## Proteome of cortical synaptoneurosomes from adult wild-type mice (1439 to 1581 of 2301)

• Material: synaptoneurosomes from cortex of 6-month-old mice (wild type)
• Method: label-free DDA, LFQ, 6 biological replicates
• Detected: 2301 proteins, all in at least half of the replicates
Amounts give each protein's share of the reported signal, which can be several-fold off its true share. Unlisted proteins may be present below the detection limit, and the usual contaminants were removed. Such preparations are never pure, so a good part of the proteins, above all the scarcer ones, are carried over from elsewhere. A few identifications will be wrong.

1439. Specc1, Cytospin-B [Q5SXY1] [41 ppm, usual location: nucleus and membrane]
1440. Trim3, Tripartite motif-containing protein 3 [Q9R1R2] [41 ppm, usual location: cytoplasm and early endosome]
1441. Dtd1, D-aminoacyl-tRNA deacylase 1 [Q9DD18] [41 ppm, usual location: nucleus and cytoplasm]
1442. Dnajb11, DnaJ homolog subfamily B member 11 [Q99KV1] [41 ppm, detected in 5 of 6, usual location: endoplasmic reticulum]
1443. Rpl13, Large ribosomal subunit protein eL13 [P47963] [41 ppm, detected in 5 of 6, usual location: cytoplasm]
1444. Bcl2l13, Bcl-2-like protein 13 [P59017] [41 ppm, usual location: mitochondrion]
1445. Pde1a, Dual specificity calcium/calmodulin-dependent 3',5'-cyclic nucleotide phosphodiesterase 1A [Q61481] [41 ppm, usual location: cell projection and cilium]
1446. Nckipsd, NCK-interacting protein with SH3 domain [Q9ESJ4] [41 ppm, usual location: nucleus]
1447. Psmd11, 26S proteasome non-ATPase regulatory subunit 11 [Q8BG32] [41 ppm]
1448. Adk, Adenosine kinase [P55264] [40 ppm, usual location: nucleus and cytoplasm]
1449. Nfu1, NFU1 iron-sulfur cluster scaffold homolog, mitochondrial [Q9QZ23] [40 ppm, usual location: mitochondrion and cytoplasm]
1450. Rab3gap2, Rab3 GTPase-activating protein non-catalytic subunit [Q8BMG7] [40 ppm, usual location: cytoplasm and endoplasmic reticulum]
1451. Pde4d, 3',5'-cyclic-AMP phosphodiesterase 4D [Q01063] [40 ppm, usual location: cytoplasm and membrane]
1452. Fam210a, Protein FAM210A [Q8BGY7] [40 ppm, usual location: membrane and mitochondrion]
1453. Atl2, Atlastin-2 [Q6PA06] [40 ppm, usual location: endoplasmic reticulum]
1454. Cacybp, Calcyclin-binding protein [Q9CXW3] [40 ppm, usual location: nucleus and cytoplasm]
1455. Gdpd1, Lysophospholipase D GDPD1 [Q9CRY7] [40 ppm, usual location: cytoplasm and membrane]
1456. Rpl22, Large ribosomal subunit protein eL22 [P67984] [40 ppm, usual location: cytoplasm]
1457. Slc30a1, Proton-coupled zinc antiporter SLC30A1 [Q60738] [40 ppm, usual location: cell membrane and basolateral cell membrane]
1458. Homer2, Homer protein homolog 2 [Q9QWW1] [40 ppm, usual location: cytoplasm and cell membrane]
1459. Rgs17, Regulator of G-protein signaling 17 [Q9QZB0] [40 ppm, usual location: membrane and synapse]
1460. Uchl3/Uchl4, Ubiquitin carboxyl-terminal hydrolase isozyme L3 [Q9JKB1] [40 ppm, usual location: cytoplasm]
1461. Dnajb2, DnaJ homolog subfamily B member 2 [Q9QYI5] [40 ppm, usual location: cytoplasm and nucleus]
1462. Hsd17b12, Very-long-chain 3-oxoacyl-CoA reductase [O70503] [40 ppm, usual location: endoplasmic reticulum]
1463. Nutf2, Nuclear transport factor 2 [P61971] [39 ppm, usual location: cytoplasm and cytosol]
1464. Ptk2b, Protein-tyrosine kinase 2-beta [Q9QVP9] [39 ppm, usual location: cytoplasm and perinuclear region]
1465. Cdh11, Cadherin-11 [P55288] [39 ppm, usual location: cell membrane]
1466. Osbpl1a, Oxysterol-binding protein-related protein 1 [Q91XL9] [39 ppm, usual location: late endosome]
1467. Pdcd6, Programmed cell death protein 6 [P12815] [39 ppm, usual location: endoplasmic reticulum and cytoplasmic vesicle]
1468. Blmh, Bleomycin hydrolase [Q8R016] [39 ppm, usual location: cytoplasm and cytoplasmic granule]
1469. Cyld, Ubiquitin carboxyl-terminal hydrolase CYLD [Q80TQ2] [39 ppm, usual location: cytoplasm and perinuclear region]
1470. Ndel1, Nuclear distribution protein nudE-like 1 [Q9ERR1] [39 ppm, usual location: cytoplasm and cytoskeleton]
1471. Ndufaf4, NADH dehydrogenase [ubiquinone] 1 alpha subcomplex assembly factor 4 [Q9D1H6] [39 ppm, usual location: mitochondrion and membrane]
1472. Frrs1l, DOMON domain-containing protein FRRS1L [B1AXV0] [39 ppm, usual location: cell membrane and synapse]
1473. Rab4b, Ras-related protein Rab-4B [Q91ZR1] [39 ppm, usual location: cell membrane and early endosome membrane]
1474. Itfg1, T-cell immunomodulatory protein [Q99KW9] [39 ppm, usual location: secreted and membrane]
1475. Synj2bp, Synaptojanin-2-binding protein [Q9D6K5] [38 ppm, usual location: mitochondrion and cytoplasm]
1476. Fyn, Tyrosine-protein kinase Fyn [P39688] [38 ppm, usual location: cytoplasm and nucleus]
1477. Ahcy, Adenosylhomocysteinase [P50247] [38 ppm, usual location: cytoplasm and melanosome]
1478. Plcl1, Inactive phospholipase C-like protein 1 [Q3USB7] [38 ppm, usual location: cytoplasm]
1479. Rpl9, Large ribosomal subunit protein uL6 [P51410] [38 ppm, detected in 5 of 6, usual location: cytoplasm]
1480. Iqsec3, IQ motif and SEC7 domain-containing protein 3 [Q3TES0] [38 ppm, usual location: cytoplasm and postsynaptic density]
1481. Pcyox1, Prenylcysteine oxidase 1 [Q9CQF9] [38 ppm, usual location: lysosome]
1482. Txnl1, Thioredoxin-like protein 1 [Q8CDN6] [38 ppm, usual location: cytoplasm and nucleus]
1483. Snx1, Sorting nexin-1 [Q9WV80] [38 ppm, usual location: endosome membrane and Golgi]
1484. Gnl1, Guanine nucleotide-binding protein-like 1 [P36916] [38 ppm]
1485. Ap1m1, AP-1 complex subunit mu-1 [P35585] [38 ppm, usual location: Golgi and cytoplasmic vesicle]
1486. Crk, Adapter molecule crk [Q64010] [38 ppm, usual location: cytoplasm and cell membrane]
1487. Slc25a25, Mitochondrial adenyl nucleotide antiporter SLC25A25 [A2ASZ8] [38 ppm, usual location: mitochondrion]
1488. Snx27, Sorting nexin-27 [Q3UHD6] [38 ppm, usual location: early endosome membrane and cytoplasm]
1489. Rab15, Ras-related protein Rab-15 [Q8K386] [38 ppm, usual location: cell membrane]
1490. Exoc3, Exocyst complex component 3 [Q6KAR6] [38 ppm, usual location: cytoplasm and perinuclear region]
1491. Tmed9, Transmembrane emp24 domain-containing protein 9 [Q99KF1] [38 ppm, usual location: endoplasmic reticulum and Golgi]
1492. Cacna1b, Voltage-dependent N-type calcium channel subunit alpha-1B [O55017] [38 ppm, usual location: membrane]
1493. Stxbp6, Syntaxin-binding protein 6 [Q8R3T5] [38 ppm, usual location: cytoplasm and membrane]
1494. Fbxl16, F-box/LRR-repeat protein 16 [A2RT62] [38 ppm]
1495. Lypla1, Acyl-protein thioesterase 1 [P97823] [38 ppm, usual location: cytoplasm and cell membrane]
1496. Rasgrf2, Ras-specific guanine nucleotide-releasing factor 2 [P70392] [38 ppm, usual location: cytoplasm and cell membrane]
1497. Coq3, Ubiquinone biosynthesis O-methyltransferase, mitochondrial [Q8BMS4] [37 ppm, usual location: mitochondrion]
1498. Rack1, Small ribosomal subunit protein RACK1 [P68040] [37 ppm, usual location: cell membrane and cytoplasm]
1499. Prpsap2, Phosphoribosyl pyrophosphate synthase-associated protein 2 [Q8R574] [37 ppm]
1500. Slc6a9, Sodium- and chloride-dependent glycine transporter 1 [P28571] [37 ppm, usual location: cell membrane]
1501. Dmac2l, ATP synthase subunit s, mitochondrial [Q9CRA7] [37 ppm, usual location: mitochondrion]
1502. Ufm1, Ubiquitin-fold modifier 1 [P61961] [37 ppm, usual location: nucleus and cytoplasm]
1503. Kif5b, Kinesin-1 heavy chain [Q61768] [37 ppm, usual location: cytoplasm and cytoskeleton]
1504. Slc16a1, Monocarboxylate transporter 1 [P53986] [37 ppm, usual location: cell membrane and basolateral cell membrane]
1505. Rpl12, Large ribosomal subunit protein uL11 [P35979] [37 ppm, usual location: cytoplasm]
1506. Wasl, Actin nucleation-promoting factor WASL [Q91YD9] [37 ppm, usual location: cytoplasm and cytoskeleton]
1507. Coa3, Cytochrome c oxidase assembly factor 3 homolog, mitochondrial [Q9D2R6] [37 ppm, usual location: mitochondrion]
1508. Prickle2, Prickle-like protein 2 [Q80Y24] [37 ppm, usual location: nucleus]
1509. Camkk2, Calcium/calmodulin-dependent protein kinase kinase 2 [Q8C078] [37 ppm, usual location: nucleus and cytoplasm]
1510. Pcbp2, Poly(rC)-binding protein 2 [Q61990] [37 ppm, usual location: nucleus and cytoplasm]
1511. Dhrs4, Dehydrogenase/reductase SDR family member 4 [Q99LB2] [37 ppm, usual location: peroxisome]
1512. Rab21, Ras-related protein Rab-21 [P35282] [37 ppm, usual location: endoplasmic reticulum and Golgi]
1513. Idi1, Isopentenyl-diphosphate Delta-isomerase 1 [P58044] [37 ppm, usual location: peroxisome]
1514. Cul3, Cullin-3 [Q9JLV5] [37 ppm, usual location: nucleus and Golgi]
1515. Psmd3, 26S proteasome non-ATPase regulatory subunit 3 [P14685] [37 ppm, detected in 5 of 6]
1516. Map7d2, MAP7 domain-containing protein 2 [A2AG50] [36 ppm, detected in 4 of 6, usual location: cytoplasm and cytoskeleton]
1517. Poldip2, Polymerase delta-interacting protein 2 [Q91VA6] [36 ppm, usual location: mitochondrion and nucleus]
1518. Fam177a1, Protein FAM177A1 [Q8BR63] [36 ppm, detected in 5 of 6]
1519. Usp14, Ubiquitin carboxyl-terminal hydrolase 14 [Q9JMA1] [36 ppm, usual location: cytoplasm and cell membrane]
1520. Rpl27, Large ribosomal subunit protein eL27 [P61358] [36 ppm, usual location: cytoplasm and cytosol]
1521. Ftl1, Ferritin light chain 1 [P29391] [36 ppm, usual location: cytoplasm and cytoplasmic vesicle]
1522. Tnks1bp1, 182 kDa tankyrase-1-binding protein [P58871] [36 ppm, detected in 5 of 6, usual location: nucleus and cytoplasm]
1523. Phpt1, 14 kDa phosphohistidine phosphatase [Q9DAK9] [36 ppm, usual location: cytoplasm]
1524. Cst3, Cystatin-C [P21460] [36 ppm, usual location: secreted]
1525. Gnb4, Guanine nucleotide-binding protein subunit beta-4 [P29387] [36 ppm]
1526. Ddx6, Probable ATP-dependent RNA helicase DDX6 [P54823] [36 ppm, usual location: cytoplasm and p-body]
1527. Psmc6, 26S proteasome regulatory subunit 10B [P62334] [36 ppm, usual location: cytoplasm and nucleus]
1528. Ralb, Ras-related protein Ral-B [Q9JIW9] [36 ppm, usual location: cell membrane and midbody]
1529. Rpl14, Large ribosomal subunit protein eL14 [Q9CR57] [36 ppm, usual location: cytoplasm]
1530. G6pdx, Glucose-6-phosphate 1-dehydrogenase X [Q00612] [36 ppm, usual location: cytoplasm and cytosol]
1531. Slc4a8, Electroneutral sodium bicarbonate exchanger 1 [Q8JZR6] [36 ppm, usual location: cell membrane and apical cell membrane]
1532. Mapk3, Mitogen-activated protein kinase 3 [Q63844] [36 ppm, usual location: cytoplasm and nucleus]
1533. Lamtor1, Ragulator complex protein LAMTOR1 [Q9CQ22] [36 ppm, usual location: lysosome and late endosome membrane]
1534. Set, Protein SET [Q9EQU5] [36 ppm, detected in 5 of 6, usual location: cytoplasm and cytosol]
1535. Tmem11, Transmembrane protein 11, mitochondrial [Q8BK08] [35 ppm, usual location: mitochondrion]
1536. Atp6ap1, V-type proton ATPase subunit S1 [Q9R1Q9] [35 ppm, usual location: endoplasmic reticulum and cytoplasmic vesicle]
1537. Tmem30a, Cell cycle control protein 50A [Q8VEK0] [35 ppm, detected in 4 of 6, usual location: membrane and cell membrane]
1538. Clip1, CAP-Gly domain-containing linker protein 1 [Q922J3] [35 ppm, usual location: cytoplasm and cytoskeleton]
1539. Abhd11, sn-1-specific diacylglycerol lipase ABHD11 [Q8K4F5] [35 ppm, usual location: mitochondrion]
1540. Erc1, ELKS/Rab6-interacting/CAST family member 1 [Q99MI1] [35 ppm, usual location: cytoplasm and cytoskeleton]
1541. Sgta, Small glutamine-rich tetratricopeptide repeat-containing protein alpha [Q8BJU0] [35 ppm, usual location: cytoplasm and nucleus]
1542. Pam16, Mitochondrial import inner membrane translocase subunit TIM16 [Q9CQV1] [35 ppm, usual location: mitochondrion]
1543. Tbrg4, FAST kinase domain-containing protein 4 [Q91YM4] [35 ppm, detected in 5 of 6, usual location: mitochondrion]
1544. Cpne5/Cpne8, Copine-5 [Q8JZW4] [35 ppm, usual location: perikaryon and cell projection]
1545. Grm7, Metabotropic glutamate receptor 7 [Q68ED2] [35 ppm, detected in 5 of 6, usual location: cell membrane]
1546. Cbr3, Carbonyl reductase [NADPH] 3 [Q8K354] [35 ppm, usual location: cytoplasm]
1547. Ccdc136, Coiled-coil domain-containing protein 136 [Q3TVA9] [35 ppm, usual location: cytoplasmic vesicle and secretory vesicle]
1548. Cacnb1, Voltage-dependent L-type calcium channel subunit beta-1 [Q8R3Z5] [35 ppm, usual location: cell membrane and sarcolemma]
1549. Pex14, Peroxisomal membrane protein PEX14 [Q9R0A0] [35 ppm, usual location: peroxisome]
1550. Snx5, Sorting nexin-5 [Q9D8U8] [35 ppm, usual location: endosome and early endosome]
1551. Ap3s1, AP-3 complex subunit sigma-1 [Q9DCR2] [35 ppm, usual location: Golgi and cytoplasmic vesicle membrane]
1552. Gsk3a, Glycogen synthase kinase-3 alpha [Q2NL51] [35 ppm]
1553. Sec14l2, SEC14-like protein 2 [Q99J08] [35 ppm, usual location: cytoplasm and nucleus]
1554. Camk4, Calcium/calmodulin-dependent protein kinase type IV [P08414] [35 ppm, usual location: cytoplasm and nucleus]
1555. Stk24/Stk26, Serine/threonine-protein kinase 24 [Q99KH8] [34 ppm, usual location: cytoplasm and nucleus]
1556. Tjp2, Tight junction protein 2 [Q9Z0U1] [34 ppm, usual location: cell junction and adherens junction]
1557. Grk2, Beta-adrenergic receptor kinase 1 [Q99MK8] [34 ppm, usual location: cytoplasm and cell membrane]
1558. Txndc5, Thioredoxin domain-containing protein 5 [Q91W90] [34 ppm, usual location: endoplasmic reticulum]
1559. Pak5, Serine/threonine-protein kinase PAK 5 [Q8C015] [34 ppm, usual location: mitochondrion and cytoplasm]
1560. Rpl29, Large ribosomal subunit protein eL29 [P47915] [34 ppm, detected in 5 of 6, usual location: cytoplasm]
1561. Vps26a, Vacuolar protein sorting-associated protein 26A [P40336] [34 ppm, usual location: cytoplasm and endosome membrane]
1562. Arl6ip1, ADP-ribosylation factor-like protein 6-interacting protein 1 [Q9JKW0] [34 ppm, detected in 5 of 6, usual location: endomembrane system and endoplasmic reticulum]
1563. Cops3, COP9 signalosome complex subunit 3 [O88543] [34 ppm, usual location: cytoplasm and nucleus]
1564. Nisch, Nischarin [Q80TM9] [34 ppm, usual location: cell membrane and cytoplasm]
1565. Gng10, Guanine nucleotide-binding protein G(I)/G(S)/G(O) subunit gamma-10 [Q9CXP8] [34 ppm, detected in 5 of 6, usual location: cell membrane]
1566. Ptpra, Receptor-type tyrosine-protein phosphatase alpha [P18052] [34 ppm, usual location: cell membrane and cell junction]
1567. Slc27a1, Long-chain fatty acid transport protein 1 [Q60714] [34 ppm, usual location: cell membrane and mitochondrion]
1568. C1ql3, Complement C1q-like protein 3 [Q9ESN4] [34 ppm, usual location: secreted]
1569. Sort1, Sortilin [Q6PHU5] [34 ppm, usual location: Golgi and endosome membrane]
1570. Cul5, Cullin-5 [Q9D5V5] [34 ppm, usual location: nucleus]
1571. Lin7b, Protein lin-7 homolog B [O88951] [34 ppm, usual location: cell membrane and basolateral cell membrane]
1572. Rps9, Small ribosomal subunit protein uS4 [Q6ZWN5] [34 ppm, usual location: cytoplasm and nucleus]
1573. Cnr1, Cannabinoid receptor 1 [P47746] [34 ppm, usual location: cell membrane and mitochondrion]
1574. Neo1, Neogenin [P97798] [33 ppm, usual location: cell membrane]
1575. Hscb, Iron-sulfur cluster co-chaperone protein HscB [Q8K3A0] [33 ppm, usual location: cytoplasm and mitochondrion]
1576. Msrb2, Methionine-R-sulfoxide reductase B2, mitochondrial [Q78J03] [33 ppm, usual location: mitochondrion]
1577. Chp1, Calcineurin B homologous protein 1 [P61022] [33 ppm, usual location: nucleus and cytoplasm]
1578. Nipsnap3b, Protein NipSnap homolog 3B [Q9CQE1] [33 ppm, usual location: cytoplasm and cytosol]
1579. Ahsa1, Activator of 90 kDa heat shock protein ATPase homolog 1 [Q8BK64] [33 ppm, usual location: cytoplasm and cytosol]
1580. Kcna2, Potassium voltage-gated channel subfamily A member 2 [P63141] [33 ppm, usual location: cell membrane and membrane]
1581. Cops7a, COP9 signalosome complex subunit 7a [Q9CZ04] [33 ppm, usual location: cytoplasm and nucleus]